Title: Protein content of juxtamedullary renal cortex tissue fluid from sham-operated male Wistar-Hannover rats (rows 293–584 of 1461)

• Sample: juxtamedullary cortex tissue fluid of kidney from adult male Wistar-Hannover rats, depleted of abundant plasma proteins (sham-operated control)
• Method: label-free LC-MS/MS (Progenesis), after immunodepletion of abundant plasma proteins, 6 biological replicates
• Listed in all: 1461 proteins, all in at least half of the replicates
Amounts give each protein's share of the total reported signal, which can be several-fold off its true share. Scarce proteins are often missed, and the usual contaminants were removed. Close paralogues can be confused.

gene	protein_id	protein	abundance (ppm)
Acox1	P07872	Peroxisomal acyl-coenzyme A oxidase 1	490
Sult1c2	Q9WUW8	Sulfotransferase 1C2	490
Rab7a	P09527	Ras-related protein Rab-7a	490
Suclg1	P13086	Succinate--CoA ligase [ADP/GDP-forming] subunit alpha, mitochondrial	490
Ptbp1	Q00438	Polypyrimidine tract-binding protein 1	480
Hexa	Q641X3	Beta-hexosaminidase subunit alpha	480
Inmt	D3ZNJ5	Protein Inmt (Similar to indolethylamine N-methyltransferase, isoform CRA_a)	480
Map1	P01048	T-kininogen 1	480
Ap2a2	P18484	AP-2 complex subunit alpha-2	480
Pklr	P12928	Pyruvate kinase PKLR	470
Casp6	O35397	Caspase-6	470
Itpa	D3ZW55	Inosine triphosphate pyrophosphatase	470
Ube2n	Q9EQX9	Ubiquitin-conjugating enzyme E2 N	470
Prosc	D3ZCA0	Proline synthetase co-transcribed (Predicted) (Protein Prosc)	460
Lypla1	P70470	Acyl-protein thioesterase 1	460
Ctsc	P80067	Dipeptidyl peptidase 1	460
Afmid	M0RC77	Kynurenine formamidase (KFA) (KFase) (EC 3.5.1.9) (Arylformamidase) (N-formylkynurenine formamidase)	450
Dhtkd1	Q4KLP0	2-oxoadipate dehydrogenase complex component E1	450
Ahsg	P24090	Alpha-2-HS-glycoprotein	450
Ube2l3	B2RZA9	Protein Ube2l3 (Ube2l3 protein)	450
M0RD14	M0RD14	Pyruvate kinase (EC 2.7.1.40)	450
Hnmt	Q01984	Histamine N-methyltransferase	440
Lcp1	Q5XI38	Lymphocyte cytosolic protein 1 (Protein Lcp1)	440
Me1	P13697	NADP-dependent malic enzyme	440
Decr2	Q9Z2M4	Peroxisomal 2,4-dienoyl-CoA reductase [(3E)-enoyl-CoA-producing]	440
Idh3a	Q99NA5	Isocitrate dehydrogenase [NAD] subunit alpha, mitochondrial	440
Ap1b1	G3V9N8	AP-1 complex subunit beta-1 (Adaptor protein complex AP-1, beta 1 subunit, isoform CRA_b)	430
Dstn	Q7M0E3	Destrin	430
Etfa	P13803	Electron transfer flavoprotein subunit alpha, mitochondrial	430
Ywhab	P35213	14-3-3 protein beta/alpha	430
Nutf2	P61972	Nuclear transport factor 2	430
Hnrnpk	P61980	Heterogeneous nuclear ribonucleoprotein K	420
Psma4	P21670	Proteasome subunit alpha type-4	420
Hmgb1	P63159	High mobility group protein B1	420
Nid1	F1LM84	Nidogen-1	420
Oplah	P97608	5-oxoprolinase	420
Ambp	Q64240	Protein AMBP	420
Psma1	P18420	Proteasome subunit alpha type-1	410
Cfl1	P45592	Cofilin-1	410
Ncl	P13383	Nucleolin	410
Txn2	P97615	Thioredoxin, mitochondrial	410
Pls3	Q63598	Plastin-3	400
Tpt1	P63029	Translationally-controlled tumor protein	390
Ugdh	G3V6C4	UDP-glucose 6-dehydrogenase (EC 1.1.1.22)	390
Rab1A	Q6NYB7	Ras-related protein Rab-1A	390
LOC100909505	Q32KJ5	Glucosamine (N-acetyl)-6-sulfatase (EC 3.1.6.14) (Protein LOC100909505)	390
Blvrb	B5DF65	Biliverdin reductase B (Flavin reductase (NADPH)) (Biliverdin reductase B (Flavin reductase (NADPH)) (Predicted), isoform CRA_b) (Protein LOC681468)	390
Iqgap1	G3V7Q7	IQ motif containing GTPase activating protein 1 (Predicted), isoform CRA_b (Protein Iqgap1)	390
Psma5	Q6P9V6	Proteasome subunit alpha type (EC 3.4.25.1)	390
Ehd1	Q641Z6	EH domain-containing protein 1	380
Pdhb	P49432	Pyruvate dehydrogenase E1 component subunit beta, mitochondrial	380
Psma2	P17220	Proteasome subunit alpha type-2	380
Bhmt2	Q68FT5	S-methylmethionine--homocysteine S-methyltransferase BHMT2	380
Dhrs4	Q8VID1	Dehydrogenase/reductase SDR family member 4	380
Pbld	Q68G31	Phenazine biosynthesis-like domain-containing protein	380
Rplp2	P02401	Large ribosomal subunit protein P2	380
Eprs	Q6TXE9	LRRGT00050 (Protein Eprs)	380
Dnpep	Q4V8H5	Aspartyl aminopeptidase (Aspartyl aminopeptidase, isoform CRA_c) (Protein Dnpep)	380
Rplp0	P19945	Large ribosomal subunit protein uL10	370
Hspa4	O88600	Heat shock 70 kDa protein 4	370
Bpnt1	Q9Z1N4	3'(2'),5'-bisphosphate nucleotidase 1	370
Ugp2	Q4V8I9	Protein Ugp2 (UDP-glucose pyrophosphorylase 2) (UDP-glucose pyrophosphorylase 2, isoform CRA_b)	370
Nans	B1WC26	N-acetylneuraminic acid synthase (N-acetylneuraminic acid synthase (Sialic acid synthase) (Predicted), isoform CRA_a) (Protein Nans)	370
Glod5	D3Z9B0	Protein Glod5 (Similar to RIKEN cDNA 2010001H14 (Predicted))	370
Bhmt	O09171	Betaine--homocysteine S-methyltransferase 1	370
Psma7	P48004	Proteasome subunit alpha type-7	360
Pdcd6ip	Q9QZA2	Programmed cell death 6-interacting protein	360
Hnrnpl	F1LQ48	Heterogeneous nuclear ribonucleoprotein L	360
Isoc1	F2Z3T7	Isochorismatase domain-containing protein 1	360
Spr	P18297	Sepiapterin reductase	360
Cdh16	G3V7L4	Protein Cdh16 (RCG39036, isoform CRA_a)	360
Etfb	Q68FU3	Electron transfer flavoprotein subunit beta	350
Tpm4	P09495	Tropomyosin alpha-4 chain	350
Phyhd1	Q5BJP9	Phytanoyl-CoA dioxygenase domain-containing protein 1	350
Hexb	Q6AXR4	Beta-hexosaminidase subunit beta	350
Slc4a4	Q9JI66	Electrogenic sodium bicarbonate cotransporter 1	350
Psap	P10960	Prosaposin	350
Gstz1	P57113	Maleylacetoacetate isomerase	350
Hk1	P05708	Hexokinase-1	350
Gda	Q9JKB7	Guanine deaminase (Guanine deaminase, isoform CRA_b)	350
Hnrnpu	Q6IMY8	Heterogeneous nuclear ribonucleoprotein U	340
Ctnna1	Q5U302	Catenin (Cadherin associated protein), alpha 1 (Catenin (Cadherin-associated protein), alpha 1, isoform CRA_b) (Protein Ctnna1)	340
Lmna	G3V8L3	Lamin A, isoform CRA_b (Prelamin-A/C)	340
Ddx39b	Q63413	Spliceosome RNA helicase Ddx39b	340
Rab2a	P05712	Ras-related protein Rab-2A	340
Hnrnpa1	P04256	Heterogeneous nuclear ribonucleoprotein A1	340
Snd1	Q66X93	Staphylococcal nuclease domain-containing protein 1	340
Ube2d1/Ube2d3/Ube2d2/…	D3ZDK2	Ubiquitin-conjugating enzyme E2 D1	330
Dhfr	Q920D2	Dihydrofolate reductase	330
Ptgr1	P97584	Prostaglandin reductase 1	330
Gchfr	P70552	GTP cyclohydrolase 1 feedback regulatory protein	330
Suclg2	F1LPV8	Protein Suclg2	330
Gamt	P10868	Guanidinoacetate N-methyltransferase	330
Stip1	O35814	Stress-induced-phosphoprotein 1	330
Cp	G3V7K3	Ceruloplasmin (Ceruloplasmin, isoform CRA_a)	330
LOC298111	M0RBS2	Protein LOC298111	330
Rnpep	O09175	Aminopeptidase B	320
Lamc1	F1MAA7	Protein Lamc1	320
Pyroxd2	Q68FT3	Pyridine nucleotide-disulfide oxidoreductase domain-containing protein 2	320
Gnpda1	M0RCH5	Protein Gnpda1	320
Ahnak	M0R9D5	Protein Ahnak	320
Mcee	D4A197	Methylmalonyl CoA epimerase (Predicted), isoform CRA_d (Protein Mcee)	320
Isoc2a	M0RAK2	Protein Isoc2a	310
Acp1	P41498	Low molecular weight phosphotyrosine protein phosphatase	310
Hnrnpab	Q9QX80	Heterogeneous nuclear ribonucleoprotein A/B	310
Ggt1	P07314	Glutathione hydrolase 1 proenzyme	310
Gsta2	P04903	Glutathione S-transferase alpha-2	310
Dcxr	Q920P0	L-xylulose reductase	310
Psme1	Q63797	Proteasome activator complex subunit 1	310
Npm1	P13084	Nucleophosmin	310
Ndrg1	Q6JE36	Protein NDRG1	310
Crym	Q9QYU4	Ketimine reductase mu-crystallin	300
Txnl1	Q920J4	Thioredoxin-like protein 1	300
Hbb	P02091	Hemoglobin subunit beta-1	300
Pa2g4	Q6AYD3	Proliferation-associated protein 2G4	300
Apeh	P13676	Acylamino-acid-releasing enzyme	290
Hspg2	F1LTJ5	Protein Hspg2	290
Scrn2	Q6AYR8	Secernin-2	290
Dmgdh	Q63342	Dimethylglycine dehydrogenase, mitochondrial	290
Tardbp	I6L9G6	Protein Tardbp (RCG31562, isoform CRA_c) (Tardbp protein)	290
Scly	Q68FT9	Selenocysteine lyase	290
Rsu1	D4A8F2	Protein Rsu1	290
Pdha1	P26284	Pyruvate dehydrogenase E1 component subunit alpha, somatic form, mitochondrial	280
Aspdh	Q5I0J9	Aspartate dehydrogenase domain-containing protein	280
Pgpep1	Q76IC5	Pyroglutamyl-peptidase 1	280
Arpc2	P85970	Actin-related protein 2/3 complex subunit 2	280
Psmb2	P40307	Proteasome subunit beta type-2	280
Clybl	Q5I0K3	Citramalyl-CoA lyase, mitochondrial	280
Hspd1	P63039	60 kDa heat shock protein, mitochondrial	270
Psmb1	Q6PDW4	Proteasome subunit beta type (EC 3.4.25.1)	270
Chdh	Q6UPE0	Choline dehydrogenase, mitochondrial	270
Nudt2	Q6PEC0	Bis(5'-nucleosyl)-tetraphosphatase [asymmetrical]	270
Eif3b	Q4G061	Eukaryotic translation initiation factor 3 subunit B	270
Lonp1	Q924S5	Lon protease homolog, mitochondrial	270
Cnn3	P37397	Calponin-3	270
Eef1d	Q68FR9	Elongation factor 1-delta	270
Ptges3	P83868	Prostaglandin E synthase 3	270
Arpc4	B2RZ72	Actin related protein 2/3 complex, subunit 4 (Predicted), isoform CRA_a (Arpc4 protein) (Protein Arpc4)	270
Hnrnpd	Q9JJ54	Heterogeneous nuclear ribonucleoprotein D0	260
Ywhah	P68511	14-3-3 protein eta	260
A1i3/A2m	P14046	Alpha-1-inhibitor 3	260
Hmgcl	P97519	Hydroxymethylglutaryl-CoA lyase, mitochondrial	260
Col6a3	D4A111	Protein Col6a3	260
Cct2	Q5XIM9	T-complex protein 1 subunit beta	260
Pafah1b2	O35264	Platelet-activating factor acetylhydrolase IB subunit alpha2	250
Twf1	Q5RJR2	Twinfilin-1	250
Serpinf1	Q80ZA3	Serine (Or cysteine) peptidase inhibitor, clade F, member 1	250
Dlg1	Q62696	Disks large homolog 1	250
Sec13	Q5XFW8	Protein SEC13 homolog	250
Dpysl2	P47942	Dihydropyrimidinase-related protein 2	250
Ddt	P80254	D-dopachrome decarboxylase	250
Plec	P30427	Plectin	250
Mep1a	Q64230	Meprin A subunit alpha	250
Ppp2r1a	Q5XI34	Protein phosphatase 2 scaffold subunit A alpha	250
Arf1	P84079	ADP-ribosylation factor 1	250
LOC100360623	F1LW74	Protein LOC100360623	250
Slc3a1	Q64319	Amino acid transporter heavy chain SLC3A1	240
Rplp1	P19944	Large ribosomal subunit protein P1	240
Ehhadh	P07896	Peroxisomal bifunctional enzyme	240
Naxe	B0BNM1	NAD(P)H-hydrate epimerase	240
Capza2	Q3T1K5	F-actin-capping protein subunit alpha-2	240
Eef1b2	A6IPG1	Elongation factor 1-beta	240
Rbp4	P04916	Retinol-binding protein 4	240
Ppib	P24368	Peptidyl-prolyl cis-trans isomerase B	240
Vim	P31000	Vimentin	240
Blmh	P70645	Bleomycin hydrolase	240
Pabpc1	Q9EPH8	Polyadenylate-binding protein 1	240
Pnpo	O88794	Pyridoxine-5'-phosphate oxidase	230
Sh3bgrl	B5DFD8	SH3 domain-binding glutamic acid-rich-like protein	230
Gcdh	D3ZT90	Glutaryl-Coenzyme A dehydrogenase (Predicted) (Protein Gcdh)	230
Bckdha	P11960	2-oxoisovalerate dehydrogenase subunit alpha, mitochondrial	230
Kynu	P70712	Kynureninase	230
Pafah1b1	P63004	Platelet-activating factor acetylhydrolase IB subunit alpha	230
Psma6	P60901	Proteasome subunit alpha type-6	230
Lhpp	Q5I0D5	Phospholysine phosphohistidine inorganic pyrophosphate phosphatase	230
Stx7	O70257	Syntaxin-7	230
Acads	P15651	Short-chain specific acyl-CoA dehydrogenase, mitochondrial	230
Vwa5a	Q75WE7	von Willebrand factor A domain-containing protein 5A	220
Ak1	P39069	Adenylate kinase isoenzyme 1	220
Mylk	D3ZFU9	Protein Mylk	220
Atox1	Q9WUC4	Copper transport protein ATOX1	220
Hnrnpf	Q794E4	Heterogeneous nuclear ribonucleoprotein F	220
Calr	P18418	Calreticulin	220
Anp32b	Q9EST6	Acidic leucine-rich nuclear phosphoprotein 32 family member B	220
Rmdn1	Q4G069	Regulator of microtubule dynamics protein 1	210
Psmb3	P40112	Proteasome subunit beta type-3	210
Enpep	P50123	Glutamyl aminopeptidase	210
Akr1b8	G3V786	Protein Akr1b8 (RCG27994)	210
Pdia6	Q63081	Protein disulfide-isomerase A6	210
Eml2	Q6P6T4	Echinoderm microtubule-associated protein-like 2	210
Ren1	P08424	Renin	210
Arsb	P50430	Arylsulfatase B	210
Pgm3	D3ZFX4	Phosphoglucomutase 3 (Predicted), isoform CRA_a (Protein Pgm3)	210
Ush1c	Q4KMB9	Protein Ush1c (RCG54280) (Usher syndrome 1C homolog (Human))	210
Actg1	P63259	Actin, cytoplasmic 2	210
Ran	P62828	GTP-binding nuclear protein Ran	210
Atp1a1	P06685	Sodium/potassium-transporting ATPase subunit alpha-1	210
Ca3	P14141	Carbonic anhydrase 3	210
Gart	G3V918	Phosphoribosylglycinamide formyltransferase, isoform CRA_a (Protein Gart)	210
Eif2s3	P81795	Eukaryotic translation initiation factor 2 subunit 3, X-linked	210
Crk	Q63768	Adapter molecule crk	200
Abhd11	D3ZXK4	Protein Abhd11	200
Arhgdib	Q5M860	Protein Arhgdib (Rho, GDP dissociation inhibitor (GDI) beta) (Rho, GDP dissociation inhibitor (GDI) beta, isoform CRA_a)	200
Dpys	Q63150	Dihydropyrimidinase	200
Actr2	Q5M7U6	Actin-related protein 2	200
Impa1	P97697	Inositol monophosphatase 1	200
Crat	Q704S8	Carnitine O-acetyltransferase	200
Ndufa10	Q561S0	NADH dehydrogenase [ubiquinone] 1 alpha subcomplex subunit 10, mitochondrial	200
Rpl5	P09895	Large ribosomal subunit protein uL18	200
Psme2	Q63798	Proteasome activator complex subunit 2	200
Serpina3n	P09006	Serine protease inhibitor A3N	200
Myl6	Q64119	Myosin light polypeptide 6	200
Copa	G3V6T1	Protein Copa (RCG20221, isoform CRA_b)	200
Psph	Q5M819	Phosphoserine phosphatase	200
Cbs	P32232	Cystathionine beta-synthase	200
Capza1	B2GUZ5	F-actin-capping protein subunit alpha-1	190
Nt5c2	D3ZMY7	Cytosolic purine 5'-nucleotidase	190
LOC100911959	D3ZVQ0	Ubiquitin carboxyl-terminal hydrolase (EC 3.4.19.12)	190
C2	G3V615	Complement factor B, isoform CRA_b (Protein C2)	190
Apex1	P43138	DNA repair nuclease/redox regulator APEX1	190
Ppp2ca	P63331	Serine/threonine-protein phosphatase 2A catalytic subunit alpha isoform	190
Ddb1	Q9ESW0	DNA damage-binding protein 1	190
Nln	P42676	Neurolysin, mitochondrial	190
Lrpprc	Q5SGE0	Leucine-rich PPR motif-containing protein, mitochondrial	180
L3hypdh	D3ZV91	Protein L3hypdh (Similar to RIKEN cDNA 2810055F11 (Predicted))	180
Hars	Q4QQV4	Dead end homolog 1 (Zebrafish) (Histidyl-tRNA synthetase) (Protein Hars)	180
Rab5c	B0BNK1	Protein Rab5c (RCG32615, isoform CRA_a) (Rab5c protein)	180
Ada	Q920P6	Adenosine deaminase	180
Gstm1	P04905	Glutathione S-transferase Mu 1	180
Pacsin2	Q9QY17	Protein kinase C and casein kinase substrate in neurons 2 protein	180
Ap2b1	P62944	AP-2 complex subunit beta	180
Vill	D3Z8F1	Protein Vill	180
Caprin1	Q5M9G3	Caprin-1	180
Ephx2	P80299	Bifunctional epoxide hydrolase 2	180
Shmt2	Q5U3Z7	Serine hydroxymethyltransferase (EC 2.1.2.1)	180
Echdc2	D3ZIL6	Enoyl Coenzyme A hydratase domain containing 2 (Predicted), isoform CRA_a (Protein Echdc2)	180
Dusp3	G3V9L3	MAGUK p55 subfamily member 3	180
Aifm1	Q9JM53	Apoptosis-inducing factor 1, mitochondrial	180
Naca	B2RYX0	Naca protein (Nascent-polypeptide-associated complex alpha polypeptide (Predicted), isoform CRA_b) (Protein Naca)	180
Picalm	O55012	Phosphatidylinositol-binding clathrin assembly protein	180
Krt8	Q10758	Keratin, type II cytoskeletal 8	180
Actn1	Q9Z1P2	Alpha-actinin-1	180
Fkbp4	Q9QVC8	Peptidyl-prolyl cis-trans isomerase FKBP4	170
Vapa	Q9Z270	Vesicle-associated membrane protein-associated protein A	170
Eci2	Q5XIC0	Enoyl-CoA delta isomerase 2	170
RGD1564865	F1LU12	Protein RGD1564865	170
Ppif	P29117	Peptidyl-prolyl cis-trans isomerase F, mitochondrial	170
Erp29	P52555	Endoplasmic reticulum resident protein 29	170
Qprt	Q5I0M2	Nicotinate-nucleotide pyrophosphorylase [carboxylating]	170
Ganab	D3ZAN3	Alpha glucosidase 2 alpha neutral subunit (Predicted) (Protein Ganab)	170
Cpped1	Q66H71	Serine/threonine-protein phosphatase CPPED1	170
Rpl12	P23358	Large ribosomal subunit protein uL11	170
Actb	P60711	Actin, cytoplasmic 1	170
Krt18	Q5BJY9	Keratin, type I cytoskeletal 18	170
Hnrnpul2	D4ABT8	Protein Hnrnpul2	170
Lum	P51886	Lumican	170
Rab11b	O35509	Ras-related protein Rab-11B	170
Cct8	D4ACB8	Chaperonin subunit 8 (Theta) (Predicted), isoform CRA_a (Protein Cct8)	170
Fuom	D4ACG8	Protein Fuom (Protein LOC100911225) (Similar to RIKEN cDNA 1810014F10 gene (Predicted), isoform CRA_e)	170
Fuca1	P17164	Tissue alpha-L-fucosidase	160
Lama5	F1MAN8	Laminin, alpha 5, isoform CRA_a (Protein Lama5)	160
Tufm	P85834	Elongation factor Tu, mitochondrial	160
Phpt1	D3ZP47	Phosphohistidine phosphatase 1 (Predicted), isoform CRA_a (Protein Phpt1)	160
Hprt1	P27605	Hypoxanthine-guanine phosphoribosyltransferase	160
Bckdhb	P35738	2-oxoisovalerate dehydrogenase subunit beta, mitochondrial	160
Add1	Q63028	Alpha-adducin	160
Dbt	B2GV15	Dihydrolipoamide branched chain transacylase E2 (Dihydrolipoamide branched chain transacylase E2, isoform CRA_b) (Protein Dbt)	160
Tgfbi	D4A8G5	Protein Tgfbi	160
Hyi	F1LZJ4	Hydroxypyruvate isomerase (EC 5.3.1.22)	160
Gnmt	P13255	Glycine N-methyltransferase	160
Dcps	Q8K4F7	m7GpppX diphosphatase	160
Rbbp9	O88350	Serine hydrolase RBBP9	160
Dbnl	Q9JHL4	Drebrin-like protein	160
Set	Q63945	Protein SET	160
Gsta6	Q6AXY0	Glutathione S-transferase A6	160
Ppp2r4	B2RYQ2	Protein Ppp2r4 (Protein phosphatase 2A activator, regulatory subunit 4) (Protein phosphatase 2A, regulatory subunit B (PR 53) (Predicted))	160
Nipsnap1	G3V728	4-nitrophenylphosphatase domain and non-neuronal SNAP25-like protein homolog 1 (C. elegans), isoform CRA_b (Protein Nipsnap1)	160
Eif3i	B0BNA7	Eukaryotic translation initiation factor 3 subunit I	160
Naga	Q66H12	Alpha-N-acetylgalactosaminidase	160
Cstb	P01041	Cystatin-B	150
Fabp5	P55053	Fatty acid-binding protein 5	150
LOC501282	M0R3V4	Protein LOC501282	150
Hibch	Q5XIE6	3-hydroxyisobutyryl-CoA hydrolase, mitochondrial	150
Hspg2	F1M566	Protein Hspg2	150
Rab14	B0BMW0	RAB14, member RAS oncogene family (Ras-related protein Rab-14)	150
Syncrip	Q7TP47	Heterogeneous nuclear ribonucleoprotein Q	150
Cst3	P14841	Cystatin-C	150
Psma3	P18422	Proteasome subunit alpha type-3	150
Psmb5	G3V7Q6	Proteasome subunit beta type (EC 3.4.25.1)	150
Abracl	D3ZSL2	Protein Abracl (RCG57402, isoform CRA_b)	150
Atp6v1c1	Q5FVI6	V-type proton ATPase subunit C 1	150
Rrbp1	F1M853	Protein Rrbp1	150